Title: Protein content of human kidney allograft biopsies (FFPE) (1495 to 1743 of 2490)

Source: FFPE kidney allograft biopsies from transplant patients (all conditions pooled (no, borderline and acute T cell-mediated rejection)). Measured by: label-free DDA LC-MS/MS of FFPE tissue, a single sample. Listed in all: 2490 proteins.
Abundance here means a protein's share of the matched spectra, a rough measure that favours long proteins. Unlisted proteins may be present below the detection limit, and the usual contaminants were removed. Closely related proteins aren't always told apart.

MRPL39 (Large ribosomal subunit protein mL39): 99 ppm; GFM1 (Elongation factor G, mitochondrial): 99 ppm; ZYX (Zyxin): 99 ppm; RBM8A (RNA-binding protein 8A): 97 ppm; MAT2B (Methionine adenosyltransferase 2 subunit beta): 97 ppm; RAB4A (Ras-related protein Rab-4A): 97 ppm; OSTF1 (Osteoclast-stimulating factor 1): 97 ppm; LBP (Lipopolysaccharide-binding protein): 97 ppm; EIF2S3 (Eukaryotic translation initiation factor 2 subunit 3): 97 ppm; CSNK2B (Casein kinase II subunit beta): 97 ppm; PSPH (Phosphoserine phosphatase): 97 ppm; MRPL46 (Large ribosomal subunit protein mL46): 97 ppm; FKBP2 (Peptidyl-prolyl cis-trans isomerase FKBP2): 97 ppm; NAMPT (Nicotinamide phosphoribosyltransferase): 97 ppm; PRRC1 (Protein PRRC1): 97 ppm; DSP (Desmoplakin): 94 ppm; EIF3CL (Eukaryotic translation initiation factor 3 subunit C-like protein): 94 ppm; SAA1 (Serum amyloid A-1 protein): 94 ppm; CTSS (Cathepsin S): 94 ppm; SERPIND1 (Heparin cofactor 2): 94 ppm; RBP1 (Retinol-binding protein 1): 94 ppm; RPL26L1 (Ribosomal protein uL24-like): 94 ppm; SLC23A1 (Solute carrier family 23 member 1): 94 ppm; EFEMP1 (EGF-containing fibulin-like extracellular matrix protein 1): 94 ppm; D2HGDH (D-2-hydroxyglutarate dehydrogenase, mitochondrial): 94 ppm; PACSIN2 (Protein kinase C and casein kinase substrate in neurons protein 2): 94 ppm; IGKV3-15 (Immunoglobulin kappa variable 3-15): 94 ppm; SNRPF (Small nuclear ribonucleoprotein F): 94 ppm.
RNASE4 (Ribonuclease 4): 94 ppm; TRAPPC5 (Trafficking protein particle complex subunit 5): 94 ppm; PCYT2 (Ethanolamine-phosphate cytidylyltransferase): 94 ppm; VAPB (Vesicle-associated membrane protein-associated protein B/C): 94 ppm; TPT1 (Translationally-controlled tumor protein): 94 ppm; SLC5A12 (Sodium-coupled monocarboxylate transporter 2): 94 ppm; SARS1 (Serine--tRNA ligase, cytoplasmic): 92 ppm; PSMD1 (26S proteasome non-ATPase regulatory subunit 1): 92 ppm; MYL11 (Myosin regulatory light chain 11): 92 ppm; NSF (Vesicle-fusing ATPase): 92 ppm; DLAT (Dihydrolipoyllysine-residue acetyltransferase component of pyruvate dehydrogenase complex, mitochondrial): 92 ppm; LGALS2 (Galectin-2): 92 ppm; ITGA3 (Integrin alpha-3): 92 ppm; ADD1 (Alpha-adducin): 92 ppm; ELOB (Elongin-B): 92 ppm; ACP5 (Tartrate-resistant acid phosphatase type 5): 92 ppm; ALDH1L2 (Mitochondrial 10-formyltetrahydrofolate dehydrogenase): 92 ppm; COPS8 (COP9 signalosome complex subunit 8): 92 ppm; GATD1 (Glutamine amidotransferase-like class 1 domain-containing protein 1): 92 ppm; CKM (Creatine kinase M-type): 90 ppm; PFDN6 (Prefoldin subunit 6): 90 ppm; DYNLL1 (Dynein light chain 1, cytoplasmic): 90 ppm; DAD1 (Dolichyl-diphosphooligosaccharide--protein glycosyltransferase subunit DAD1): 90 ppm; CISD1 (CDGSH iron-sulfur domain-containing protein 1): 90 ppm; DCPS (m7GpppX diphosphatase): 90 ppm; ATP5PF (ATP synthase peripheral stalk subunit F6, mitochondrial): 90 ppm; MOGS (Mannosyl-oligosaccharide glucosidase): 90 ppm; GAR1 (H/ACA ribonucleoprotein complex subunit 1): 90 ppm.
PDCD4 (Programmed cell death protein 4): 90 ppm; HMGB2 (High mobility group protein B2): 90 ppm; NENF (Neudesin): 90 ppm; MPC2 (Mitochondrial pyruvate carrier 2): 90 ppm; RPS29 (Small ribosomal subunit protein uS14): 90 ppm; LAMTOR2 (Ragulator complex protein LAMTOR2): 90 ppm; ADIRF (Adipogenesis regulatory factor): 90 ppm; SEC31A (Protein transport protein Sec31A): 90 ppm; APOA2 (Apolipoprotein A-II): 90 ppm; FLNC (Filamin-C): 90 ppm; ITGAV (Integrin alpha-V): 87 ppm; COPZ1 (Coatomer subunit zeta-1): 87 ppm; AASDHPPT (L-aminoadipate-semialdehyde dehydrogenase-phosphopantetheinyl transferase): 87 ppm; MRPS22 (Small ribosomal subunit protein mS22): 87 ppm; BAX (Apoptosis regulator BAX): 87 ppm; TMED2 (Transmembrane emp24 domain-containing protein 2): 87 ppm; RHOG (Rho-related GTP-binding protein RhoG): 87 ppm; AIP (AH receptor-interacting protein): 87 ppm; STIP1 (Stress-induced-phosphoprotein 1): 87 ppm; PMPCA (Mitochondrial-processing peptidase subunit alpha): 87 ppm; IMPA1 (Inositol monophosphatase 1): 87 ppm; CBX3 (Chromobox protein homolog 3): 85 ppm; EIF3F (Eukaryotic translation initiation factor 3 subunit F): 85 ppm; PRKDC (DNA-dependent protein kinase catalytic subunit): 85 ppm; COPA (Coatomer subunit alpha): 85 ppm; MGLL (Monoglyceride lipase): 85 ppm; SNX27 (Sorting nexin-27): 85 ppm; ASRGL1 (Isoaspartyl peptidase/L-asparaginase): 85 ppm.
XPNPEP3 (Xaa-Pro aminopeptidase 3): 85 ppm; TOMM40 (Mitochondrial import receptor subunit TOM40 homolog): 85 ppm; ABCB1 (ATP-dependent translocase ABCB1): 85 ppm; ADH6 (Alcohol dehydrogenase 6): 85 ppm; IST1 (IST1 homolog): 85 ppm; EIF4G1 (Eukaryotic translation initiation factor 4 gamma 1): 85 ppm; ITGB2 (Integrin beta-2): 85 ppm; PSMD13 (26S proteasome non-ATPase regulatory subunit 13): 85 ppm; BCS1L (Mitochondrial chaperone BCS1): 85 ppm; EFTUD2 (116 kDa U5 small nuclear ribonucleoprotein component): 85 ppm; CTSH (Pro-cathepsin H): 83 ppm; RAB17 (Ras-related protein Rab-17): 83 ppm; DEK (Protein DEK): 83 ppm; MECR (Enoyl-[acyl-carrier-protein] reductase, mitochondrial): 83 ppm; RANBP1 (Ran-specific GTPase-activating protein): 83 ppm; TIMM8A (Mitochondrial import inner membrane translocase subunit Tim8 A): 83 ppm; ISCA2 (Iron-sulfur cluster assembly 2 homolog, mitochondrial): 83 ppm; PTPRC (Receptor-type tyrosine-protein phosphatase C): 83 ppm; NIBAN2 (Protein Niban 2): 83 ppm; SUOX (Sulfite oxidase, mitochondrial): 83 ppm; UGGT1 (UDP-glucose:glycoprotein glucosyltransferase 1): 83 ppm; HS1BP3 (HCLS1-binding protein 3): 83 ppm; LETM1 (Mitochondrial proton/calcium exchanger protein): 83 ppm; ARL2 (ADP-ribosylation factor-like protein 2): 83 ppm; CTSL (Procathepsin L): 83 ppm; AFG3L2 (Mitochondrial inner membrane m-AAA protease component AFG3L2): 80 ppm; NDUFAF3 (NADH dehydrogenase [ubiquinone] 1 alpha subcomplex assembly factor 3): 80 ppm; RRAGA (Ras-related GTP-binding protein A): 80 ppm.
STMN1 (Stathmin): 80 ppm; TNS1 (Tensin-1): 80 ppm; COPS7A (COP9 signalosome complex subunit 7a): 80 ppm; MTX1 (Metaxin-1): 80 ppm; MARS1 (Methionine--tRNA ligase, cytoplasmic): 80 ppm; TMSB4X (Thymosin beta-4): 80 ppm; RRAS2 (Ras-related protein R-Ras2): 80 ppm; CFHR1 (Complement factor H-related protein 1): 80 ppm; REEP6 (Receptor expression-enhancing protein 6): 80 ppm; CMAS (N-acylneuraminate cytidylyltransferase): 80 ppm; SFN (14-3-3 protein sigma): 80 ppm; DNAJC11 (DnaJ homolog subfamily C member 11): 80 ppm; MRPS26 (Small ribosomal subunit protein mS26): 80 ppm; NADK2 (NAD kinase 2, mitochondrial): 80 ppm; NFU1 (NFU1 iron-sulfur cluster scaffold homolog, mitochondrial): 80 ppm; CAMK2D (Calcium/calmodulin-dependent protein kinase type II subunit delta): 80 ppm; MRPL54 (Large ribosomal subunit protein mL54): 80 ppm; MYL3 (Myosin light chain 3): 80 ppm; LAD1 (Ladinin-1): 80 ppm; AIMP1 (Aminoacyl tRNA synthase complex-interacting multifunctional protein 1): 80 ppm; MTAP (S-methyl-5'-thioadenosine phosphorylase): 80 ppm; MRPL38 (Large ribosomal subunit protein mL38): 78 ppm; MANF (Mesencephalic astrocyte-derived neurotrophic factor): 78 ppm; PSMC1 (26S proteasome regulatory subunit 4): 78 ppm; WDR13 (WD repeat-containing protein 13): 78 ppm; MRPL53 (Large ribosomal subunit protein mL53): 78 ppm; CDH6 (Cadherin-6): 78 ppm; LRATD2 (Protein LRATD2): 78 ppm.
IGLC2 (Immunoglobulin lambda constant 2): 78 ppm; BTF3L4 (Transcription factor BTF3 homolog 4): 76 ppm; NUDT5 (ADP-sugar pyrophosphatase): 76 ppm; COL4A4 (Collagen alpha-4(IV) chain): 76 ppm; CHMP2A (Charged multivesicular body protein 2a): 76 ppm; NDUFS4 (NADH dehydrogenase [ubiquinone] iron-sulfur protein 4, mitochondrial): 76 ppm; NPEPL1 (Probable aminopeptidase NPEPL1): 76 ppm; HSD17B12 (Very-long-chain 3-oxoacyl-CoA reductase): 76 ppm; HDLBP (Vigilin): 76 ppm; BCKDK (Branched-chain alpha-ketoacid dehydrogenase kinase): 76 ppm; SNAP23 (Synaptosomal-associated protein 23): 76 ppm; PXDN (Peroxidasin homolog): 76 ppm; AARS1 (Alanine--tRNA ligase, cytoplasmic): 76 ppm; ICAM1 (Intercellular adhesion molecule 1): 76 ppm; COPE (Coatomer subunit epsilon): 76 ppm; DHTKD1 (2-oxoadipate dehydrogenase complex component E1): 76 ppm; EEF1E1 (Eukaryotic translation elongation factor 1 epsilon-1): 73 ppm; PIR (Pirin): 73 ppm; SNX4 (Sorting nexin-4): 73 ppm; BPGM (Bisphosphoglycerate mutase): 73 ppm; CPT1A (Carnitine O-palmitoyltransferase 1, liver isoform): 73 ppm; SF3B2 (Splicing factor 3B subunit 2): 73 ppm; HBG1 (Hemoglobin subunit gamma-1): 73 ppm; MUC1 (Mucin-1): 73 ppm; PPM1F (Protein phosphatase 1F): 73 ppm; ADSS1 (Adenylosuccinate synthetase isozyme 1): 73 ppm; GNG5 (Guanine nucleotide-binding protein G(I)/G(S)/G(O) subunit gamma-5): 73 ppm; EPS8L2 (Epidermal growth factor receptor kinase substrate 8-like protein 2): 73 ppm.
UBE2D3 (Ubiquitin-conjugating enzyme E2 D3): 73 ppm; COLGALT1 (Procollagen galactosyltransferase 1): 73 ppm; SHPK (Sedoheptulokinase): 71 ppm; ARL8A (ADP-ribosylation factor-like protein 8A): 71 ppm; PRTN3 (Myeloblastin): 71 ppm; IQGAP2 (Ras GTPase-activating-like protein IQGAP2): 71 ppm; TUBB4A (Tubulin beta-4A chain): 71 ppm; SCIN (Scinderin): 71 ppm; GALE (UDP-glucose 4-epimerase): 71 ppm; CPM (Carboxypeptidase M): 71 ppm; SKP1 (S-phase kinase-associated protein 1): 71 ppm; CLPP (ATP-dependent Clp protease proteolytic subunit, mitochondrial): 71 ppm; SNRPC (U1 small nuclear ribonucleoprotein C): 71 ppm; PRMT5 (Protein arginine N-methyltransferase 5): 71 ppm; TAF15 (TATA-binding protein-associated factor 2N): 71 ppm; TMX1 (Thioredoxin-related transmembrane protein 1): 68 ppm; CAPRIN1 (Caprin-1): 68 ppm; QKI (KH domain-containing RNA-binding protein QKI): 68 ppm; EIF3D (Eukaryotic translation initiation factor 3 subunit D): 68 ppm; TGFB1I1 (Transforming growth factor beta-1-induced transcript 1 protein): 68 ppm; GCSH (Glycine cleavage system H protein, mitochondrial): 68 ppm; BAG6 (Large proline-rich protein BAG6): 68 ppm; OLFML1 (Olfactomedin-like protein 1): 68 ppm; RCC2 (Protein RCC2): 68 ppm; PSMD9 (26S proteasome non-ATPase regulatory subunit 9): 68 ppm; CASQ1 (Calsequestrin-1): 68 ppm; PYGM (Glycogen phosphorylase, muscle form): 68 ppm; MFAP5 (Microfibrillar-associated protein 5): 68 ppm.
CTH (Cystathionine gamma-lyase): 68 ppm; HDAC1 (Histone deacetylase 1): 68 ppm; CAB39 (Calcium-binding protein 39): 68 ppm; TPM1 (Tropomyosin alpha-1 chain): 68 ppm; BST1 (ADP-ribosyl cyclase/cyclic ADP-ribose hydrolase 2): 68 ppm; PRMT1 (Protein arginine N-methyltransferase 1): 68 ppm; YES1 (Tyrosine-protein kinase Yes): 66 ppm; MRPL40 (Large ribosomal subunit protein mL40): 66 ppm; GPS1 (COP9 signalosome complex subunit 1): 66 ppm; GBA1 (Lysosomal acid glucosylceramidase): 66 ppm; AP3B1 (AP-3 complex subunit beta-1): 66 ppm; NDUFB3 (NADH dehydrogenase [ubiquinone] 1 beta subcomplex subunit 3): 66 ppm; TK2 (Thymidine kinase 2, mitochondrial): 66 ppm; MRPL48 (Large ribosomal subunit protein mL48): 66 ppm; XRN2 (5'-3' exoribonuclease 2): 66 ppm; GIPC2 (PDZ domain-containing protein GIPC2): 66 ppm; GUK1 (Guanylate kinase): 66 ppm; MTDH (Protein LYRIC): 64 ppm; CHTOP (Chromatin target of PRMT1 protein): 64 ppm; EIF4E2 (Eukaryotic translation initiation factor 4E type 2): 64 ppm; CA4 (Carbonic anhydrase 4): 64 ppm; MRPS11 (Small ribosomal subunit protein uS11m): 64 ppm; NAGA (Alpha-N-acetylgalactosaminidase): 64 ppm; COPB2 (Coatomer subunit beta'): 64 ppm; TRIM28 (Transcription intermediary factor 1-beta): 64 ppm; SNTB2 (Beta-2-syntrophin): 64 ppm; FERMT2 (Fermitin family homolog 2): 64 ppm; CLTB (Clathrin light chain B): 64 ppm.
PPP3CB (Serine/threonine-protein phosphatase 2B catalytic subunit beta isoform): 64 ppm; IGLV1-47 (Immunoglobulin lambda variable 1-47): 64 ppm; CISD2 (CDGSH iron-sulfur domain-containing protein 2): 64 ppm; IGKV3D-11 (Immunoglobulin kappa variable 3D-11): 64 ppm; MRPS27 (Small ribosomal subunit protein mS27): 64 ppm; EPCAM (Epithelial cell adhesion molecule): 64 ppm; CKAP4 (Cytoskeleton-associated protein 4): 64 ppm; EIF5 (Eukaryotic translation initiation factor 5): 64 ppm; NDUFAB1 (Acyl carrier protein, mitochondrial): 64 ppm; CTBP1 (C-terminal-binding protein 1): 64 ppm; ITGAM (Integrin alpha-M): 61 ppm; UFD1 (Ubiquitin recognition factor in ER-associated degradation protein 1): 61 ppm; AP1G1 (AP-1 complex subunit gamma-1): 61 ppm; TIMP1 (Metalloproteinase inhibitor 1): 61 ppm; PSMD6 (26S proteasome non-ATPase regulatory subunit 6): 61 ppm; SLC22A8 (Organic anion transporter 3): 61 ppm; FAM120A (Constitutive coactivator of PPAR-gamma-like protein 1): 61 ppm; CBR3 (Carbonyl reductase [NADPH] 3): 61 ppm; PUF60 (Poly(U)-binding-splicing factor PUF60): 61 ppm; PLGRKT (Plasminogen receptor (KT)): 61 ppm; S100A13 (Protein S100-A13): 61 ppm; SNX6 (Sorting nexin-6): 61 ppm; MMAA (Methylmalonic aciduria type A protein, mitochondrial): 61 ppm; RCC1 (Regulator of chromosome condensation): 61 ppm; PLIN1 (Perilipin-1): 61 ppm.